# Rattus norvegicus Apc – Adenomatous polyposis coli protein

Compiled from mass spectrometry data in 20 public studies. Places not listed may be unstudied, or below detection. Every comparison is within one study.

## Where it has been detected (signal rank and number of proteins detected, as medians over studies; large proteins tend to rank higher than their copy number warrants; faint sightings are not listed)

- lateral septum [rank 830 of 3800 (1 study)]
- frontal cortex [rank 1600 of 5800 (2 studies, 850 to 2300)]
- cortical neurons [rank 1400 of 4700 (1 study)]
- neurointermediate lobe of pituitary [rank 2300 of 7400 (2 studies, 1400 to 3100)]
- hippocampus [rank 2600 of 6800 (4 studies, 1700 to 4400)]
- INS-1E cells [rank 3300 of 10000 (1 study)]
- spinal cord [rank 2800 of 6200 (3 studies, 1600 to 4300)]
- brain [rank 3000 of 5700 (2 studies, 1600 to 4500)]
- medial amygdala [rank 3000 of 4500 (1 study)]
- heart primordium [rank 4400 of 7200 (1 study)]
- primitive heart tube [rank 4600 of 7100 (1 study)]

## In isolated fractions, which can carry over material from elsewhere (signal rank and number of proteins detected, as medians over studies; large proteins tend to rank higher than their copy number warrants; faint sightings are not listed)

- spermatids, manchette [rank 430 of 1700 (1 study)]
- INS-1E cells, nucleus [rank 1800 of 9300 (1 study)]
- INS-1E cells, membranes [rank 2200 of 9300 (1 study)]

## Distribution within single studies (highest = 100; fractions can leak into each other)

- fractions of INS-1E cells: nucleus 100, membranes 64, whole 36, cytoplasm 22

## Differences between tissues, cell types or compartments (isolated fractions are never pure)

- cytoplasm vs total lysate — Rattus norvegicus INS-1E cells — 2.1× lower (n=3)
- nucleus vs total lysate — Rattus norvegicus INS-1E cells — 2.6× higher (n=3)

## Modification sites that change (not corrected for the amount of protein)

- S1859 phosphorylation (P70478): hyperosmotic stress vs untreated — differentiated rat L6 myotubes — 1.9× higher (n=3)
- S1862 phosphorylation (P70478): hyperosmotic stress vs untreated — differentiated rat L6 myotubes — 2× higher (n=3)
- S2129 phosphorylation (P70478): hyperosmotic stress vs untreated — differentiated rat L6 myotubes — 4.4× higher (n=3)